Oxysterol-binding protein-related protein 1 (OSBPL1A) in Homo sapiens (entries 1 to 221 of 442)

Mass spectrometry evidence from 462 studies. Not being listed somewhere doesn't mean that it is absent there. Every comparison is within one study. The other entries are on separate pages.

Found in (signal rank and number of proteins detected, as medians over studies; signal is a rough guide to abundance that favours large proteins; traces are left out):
  iPSC-derived retinal pigment epithelium  #370 of 7600 (1 study)
  retinal pigment epithelium  #380 of 7100 (1 study)
  MKL-1 cells (Homo sapiens with Merkel cell polyomavirus)  #400 of 3900 (1 study)
  K029A cells  #970 of 6600 (1 study)
  medulla oblongata  #720 of 2900 (1 study)
  GSC456 glioblastoma stem cells  #1200 of 7000 (1 study)
  D283 Med cells  #1500 of 9600 (1 study)
  premotor cortex  #970 of 3700 (1 study)
  frontal cortex  #1000 of 4100 (3 studies, 780 to 1100)
  lens  #500 of 880 (2 studies, 480 to 510)
  high-grade glioma  #1100 of 4600 (1 study)
  OV81.2 cells  #1600 of 7200 (1 study)
  brainstem  #1200 of 4000 (1 study)
  UPMD2 cells  #1000 of 3200 (1 study)
  UPMM2 cells  #1000 of 3000 (1 study)
  prefrontal cortex  #1400 of 5100 (2 studies, 860 to 1900)
  QBI-293 cells  #1600 of 7000 (1 study)
  temporal cortex  #1400 of 4800 (2 studies, 1300 to 1400)
  UPMM3 cells  #1200 of 3200 (1 study)
  KCNR cells  #1900 of 8700 (1 study)
  COR-L24 cells  #1900 of 8500 (1 study)
  embryoid bodies  #1800 of 7200 (1 study)
  OV231 cells  #1800 of 7200 (1 study)
  Mast97 cells  #2000 of 8700 (1 study)
  MAST109 cells  #2000 of 8700 (1 study)
  keratinocytes  #1300 of 3800 (2 studies, 920 to 1700)
  brain  #1500 of 4700 (5 studies, 1100 to 3300)
  entorhinal cortex  #1500 of 4800 (1 study)
  parietal cortex  #1300 of 3700 (1 study)
  heart left ventricle  #1800 of 6800 (2 studies, 1300 to 2400)
  iPSC-derived neuronal cells  #1900 of 7600 (1 study)
  white matter  #1300 of 3100 (4 studies, 730 to 2400)
  dorsolateral prefrontal cortex  #1300 of 2800 (1 study)
  foreskin fibroblasts  #2000 of 7200 (1 study)
  pancreatic neuroendocrine neoplasm  #2000 of 7000 (1 study)
  lymphoma cell lines  #2300 of 9100 (1 study)
  skeletal muscle fibers  #1100 of 2200 (1 study)
  cerebral cortex  #1800 of 5500 (5 studies, 950 to 2100)
  perirhinal cortex  #1700 of 4900 (1 study)
  SCaBER cells  #1800 of 5400 (1 study)
  AsPC-1 cells  #1500 of 4000 (3 studies, 1500 to 1700)
  hippocampal graft (Homo sapiens with Mus musculus)  #2200 of 7600 (1 study)
  1321N1 cells  #2600 of 11000 (1 study)
  olfactory bulb  #1400 of 3000 (2 studies, 1300 to 1500)
  midbrain organoids  #2000 of 6300 (1 study)
  bronchoalveolar lavage fluid  #1800 of 4600 (1 study)
  CA1 region of hippocampus  #1900 of 5300 (1 study)
  TEX cells  #2100 of 6800 (1 study)
  left ventricle myocardium  #1400 of 2700 (1 study)
  brain organoids (Homo sapiens with Oropouche virus)  #1900 of 5200 (1 study)
  HepaRG cells  #1200 of 2200 (2 studies, 880 to 1600)
  Mono-Mac-6 cells  #2100 of 6000 (1 study)
  LS180 cells  #2800 of 11000 (1 study)
  amygdala  #1100 of 1700 (1 study)
  monocyte-derived macrophages  #2000 of 5000 (4 studies, 900 to 3300)
  SK-N-BE(2) cells (Homo sapiens with Human alphaherpesvirus 3)  #2100 of 5600 (1 study)
  organotypic epidermis  #2300 of 6700 (1 study)
  NLF cells  #1700 of 3600 (1 study)
  soleus muscle  #1700 of 3600 (1 study)
  KM12L4a cells  #2100 of 5600 (1 study)
  KM12C cells  #2300 of 6800 (1 study)
  WaGa cells (Homo sapiens with Merkel cell polyomavirus)  #1800 of 4000 (1 study)
  valve interstitial cells  #2500 of 7600 (1 study)
  differentiated neural progenitor cells  #2200 of 5900 (1 study)
  right ventricle myocardium  #1500 of 2600 (1 study)
  JJN-3 cells  #2700 of 8400 (1 study)
  MRC-5 cells  #2200 of 5900 (1 study)
  BT-549 cells  #2400 of 7000 (3 studies, 1600 to 3300)
  92-1 cells  #1600 of 2900 (1 study)
  articular chondrocytes  #2500 of 7200 (1 study)
  substantia nigra  #2100 of 5000 (2 studies, 1300 to 2900)
  seminal vesicle  #1300 of 1800 (1 study)
  left ventricle  #2100 of 5000 (5 studies, 1600 to 3000)
  HEK293 Flp-In cells  #2700 of 8400 (1 study)
  MEL202 R625G-DEG cells  #2700 of 7900 (1 study)
  cerebral organoids  #2600 of 7200 (4 studies, 2500 to 3500)
  sensorimotor cortex  #1700 of 3200 (1 study)
  skeletal muscle  #1700 of 3100 (6 studies, 980 to 3000)
  PEO1 cells  #2400 of 6300 (1 study)
  MRC-5 cells (Homo sapiens with Simian adenovirus Y25 with Severe acute respiratory syndrome coronavirus 2)  #2400 of 5900 (1 study)
  bone marrow mesenchymal stromal cells  #2400 of 5800 (1 study)
  trigeminal ganglion  #1500 of 2300 (1 study)
  THP-1 macrophages (Homo sapiens with Vaccinia virus)  #2700 of 7200 (1 study)
  HFFF-TERT fibroblasts (Homo sapiens with human cytomegalovirus)  #2400 of 5800 (1 study)
  right atrial appendage  #2000 of 3900 (1 study)
  N/TERT keratinocytes  #2200 of 4700 (1 study)
  skin  #2200 of 4700 (5 studies, 1000 to 3600)
  HFFF-TERT fibroblasts  #2600 of 6900 (2 studies, 2600 to 2700)
  Kasumi-1 cells  #2300 of 5000 (2 studies, 1600 to 3000)
  WM239A cells  #2700 of 7200 (1 study)
  MM.1S cells  #2400 of 5600 (4 studies, 500 to 3800)
  left atrium  #2400 of 5300 (1 study)
  lung  #3200 of 9800 (2 studies, 2400 to 4000)
  synovial fibroblasts  #2500 of 6000 (1 study)
  circulating osteoprogenitor cells  #1700 of 2900 (1 study)
  cerebellum  #1900 of 3500 (2 studies, 1800 to 2100)
  motor cortex  #1800 of 3000 (1 study)
  H4 cells  #2400 of 5100 (1 study)
  H1792 cells  #1800 of 2900 (1 study)
  middle temporal gyrus  #1900 of 3200 (1 study)
  neutrophils  #1900 of 3200 (3 studies, 1300 to 2900)
  KBM-7 cells  #2900 of 7500 (1 study)
  HFFF-TERT fibroblasts (Homo sapiens with Vaccinia virus)  #2800 of 6900 (2 studies, 2800 to 2900)
  embryonic stem cells  #3200 of 9000 (3 studies, 2400 to 4000)
  OVCAR-3 cells  #2900 of 7300 (1 study)
  mesangial cells  #2800 of 6800 (1 study)
  mammary xenograft tumor (Homo sapiens with Mus musculus)  #3100 of 8100 (1 study)
  Purkinje cells  #2000 of 3400 (1 study)
  HL-60 cells  #2600 of 5700 (3 studies, 2500 to 3200)
  hippocampus  #2200 of 4200 (3 studies, 1500 to 2300)
  occipital cortex  #2100 of 3800 (1 study)
  OCI-AML2 cells  #2500 of 5200 (2 studies, 1200 to 3800)
  HFF-1 cells  #2800 of 6500 (2 studies, 1400 to 4200)
  NBL-S cells  #2200 of 3900 (1 study)
  iPSC-derived neurons  #3100 of 8100 (3 studies, 2800 to 3700)
  subcutaneous adipose tissue  #2400 of 4800 (2 studies)
  blood neutrophils  #2200 of 4000 (6 studies, 1500 to 2600)
  intestine  #1800 of 2600 (1 study)
  RCC4 cells  #2800 of 6300 (1 study)
  SW48 cells  #2100 of 3400 (1 study)
  cervical squamous cell carcinoma cells  #2800 of 6300 (1 study)
  induced pluripotent stem cells  #3100 of 7800 (11 studies, middle half 2500 to 3900)
  PC-3 cells  #2900 of 6600 (8 studies, middle half 2300 to 3400)
  MCF7 and T47D cells  #3100 of 7400 (1 study)
  kidney  #2000 of 3300 (2 studies, 1300 to 2800)
  Ewing sarcoma cells  #3100 of 7300 (1 study)
  adipocytes  #2200 of 3700 (2 studies, 1700 to 2700)
  cancer cell lines  #3100 of 7300 (1 study)
  NB1 cells  #3300 of 8300 (2 studies, 2400 to 4200)
  cortical organoids  #2500 of 4900 (3 studies, 2000 to 3300)
  MDA-MB-231 cells  #3300 of 8500 (6 studies, 1900 to 6000)
  KM12 cells  #2700 of 5500 (2 studies, 2600 to 2800)
  mesenchymal stem cells  #3000 of 6900 (2 studies, 1600 to 4400)
  choroid plexus organoids  #2900 of 6300 (1 study)
  urothelial cells  #3200 of 7500 (1 study)
  dentate gyrus  #2600 of 4900 (1 study)
  intestinal epithelial cell monolayers  #2700 of 5500 (1 study)
  MM6 cells  #2800 of 5900 (1 study)
  HFFF2 cells  #3000 of 6700 (1 study)
  iPSC-derived microglia  #3000 of 6700 (2 studies, 2900 to 3100)
  intestinal organoid monolayers (Homo sapiens with microbial community)  #3000 of 6300 (1 study)
  KGN cells  #2400 of 4100 (3 studies, 1100 to 2900)
  right atrium  #2700 of 5200 (2 studies, 2300 to 3100)
  urothelial cells (Homo sapiens with BK polyomavirus)  #3200 of 7500 (1 study)
  MIA PaCa-2 cells  #3000 of 6500 (6 studies, 440 to 4100)
  NCI-H929 cells  #3500 of 8500 (1 study)
  anterior lens capsule  #2800 of 5500 (1 study)
  iPSC-derived dopaminergic neurons  #3500 of 8800 (1 study)
  proximal tubular epithelial cells  #3000 of 6400 (1 study)
  iPSC-derived macrophages  #3200 of 7200 (2 studies, 3100 to 3300)
  THP-1 cells  #3000 of 6100 (7 studies, 2400 to 4100)
  myocardium  #2900 of 6000 (1 study)
  SK-MEL-2 cells  #3100 of 6600 (1 study)
  NCI-H660 cells  #3700 of 9500 (1 study)
  heart  #2500 of 4300 (2 studies, 2300 to 2800)
  OCI-AML5 cells  #3000 of 5900 (1 study)
  iPSC-derived neural cells  #3500 of 8300 (1 study)
  skeletal muscle myotubes  #2300 of 3600 (1 study)
  KM12SM cells  #3200 of 6700 (1 study)
  HCCLM3 cells  #3000 of 5800 (1 study)
  skin-derived mast cells  #2500 of 4100 (1 study)
  SUM159PT cells  #3100 of 6400 (3 studies, 1700 to 3200)
  SK-MEL-28 cells  #4100 of 11000 (1 study)
  U-87 MG cells  #3400 of 7400 (3 studies, 1700 to 3500)
  MOLM-13 cells  #3500 of 7600 (2 studies, 3100 to 3800)
  neural progenitor cells  #3400 of 7500 (2 studies, 3300 to 3600)
  SH-SY5Y cells  #3700 of 8400 (9 studies, middle half 3000 to 4100)
  temporal lobe  #2400 of 3800 (1 study)
  skin fibroblasts  #3000 of 5700 (3 studies, 2000 to 3800)
  dermal fibroblasts  #3100 of 5900 (3 studies, 1200 to 3700)
  thoracic aorta  #3300 of 6800 (1 study)
  HCT-15 cells  #3000 of 5400 (1 study)
  T47D cells  #3100 of 5600 (3 studies, 2200 to 3500)
  skin tumor  #3300 of 6500 (1 study)
  Merkel cell carcinoma xenograft tumor (Homo sapiens with Mus musculus)  #4200 of 11000 (1 study)
  melanoma  #3500 of 7400 (2 studies, 2900 to 4100)
  HEK293T cells  #3300 of 6300 (19 studies, middle half 2900 to 3700)
  BE(2)-C cells  #3600 of 7400 (1 study)
  RH36 cells  #2700 of 4300 (1 study)
  NALM-6 cells  #3700 of 8100 (1 study)
  A549 cells  #3500 of 6900 (5 studies, 2700 to 5900)
  synovial membrane  #3500 of 7000 (1 study)
  medulloblastoma  #3700 of 7700 (2 studies, 3300 to 4000)
  patient-derived tumoroids  #3400 of 6600 (1 study)
  lentoid bodies  #3900 of 8700 (1 study)
  A375 cells  #3400 of 6400 (2 studies, 1600 to 5200)
  A549-hACE2 cells  #3500 of 6700 (1 study)
  SK-N-BE(2) cells  #3400 of 6600 (2 studies, 2200 to 4700)
  TIG-3 cells  #3500 of 6700 (1 study)
  cultured adipocytes  #3300 of 6000 (1 study)
  kidney cortex  #3400 of 6200 (1 study)
  ARPE-19 cells  #3900 of 8300 (1 study)
  kidney tubular epithelial cells  #4100 of 9200 (1 study)
  CD34+ hematopoietic stem/progenitor cells  #3600 of 7000 (1 study)
  A549-hACE2 cells (Homo sapiens with Severe acute respiratory syndrome coronavirus 2)  #3500 of 6700 (1 study)
  diffuse intrinsic pontine glioma cells  #2800 of 4100 (1 study)
  NCI-H292 cells  #3300 of 6000 (1 study)
  PLB-985 cells  #3300 of 5900 (1 study)
  22Rv1 cells  #3400 of 6000 (4 studies, 3200 to 4300)
  MDA-MB-468 cells  #4100 of 8800 (2 studies, 3600 to 4500)
  MV4-11 cells  #3600 of 7000 (4 studies, 1500 to 4300)
  HPAC cells  #3400 of 6100 (1 study)
  breast tumor  #3000 of 4900 (3 studies, 2600 to 3200)
  OECM-1 cells  #3600 of 6700 (1 study)
  patient-derived glioblastoma cells  #2800 of 4100 (1 study)
  colorectal cancer organoids  #3500 of 6400 (1 study)
  enteroids  #3500 of 6300 (1 study)
  iPSC-derived astrocytes  #3700 of 6900 (3 studies, 3400 to 3800)
  MCF-7 cells  #3900 of 7600 (10 studies, middle half 2700 to 5000)
  HaCaT cells  #4100 of 8400 (3 studies, 4000 to 5100)
  ovarian tumor  #3900 of 7700 (2 studies, 3800 to 4000)
  VCaP cells  #3700 of 7100 (1 study)
  medulloblastoma tumor  #4100 of 8300 (1 study)
  BT-474 cells  #3500 of 6100 (3 studies, 2900 to 5100)
  dental pulp stem cells  #3000 of 4400 (1 study)
  Hs 578T cells  #3500 of 5800 (1 study)
  RKO cells  #3900 of 7100 (2 studies, 3000 to 4700)
  HaCaT cells (Homo sapiens with Human alphaherpesvirus 1)  #3700 of 6600 (1 study)
  LNCaP cells  #3700 of 6400 (4 studies, 3400 to 4000)
  SKM-1 cells  #3600 of 6000 (1 study)
  KG-1 cells  #3600 of 6000 (1 study)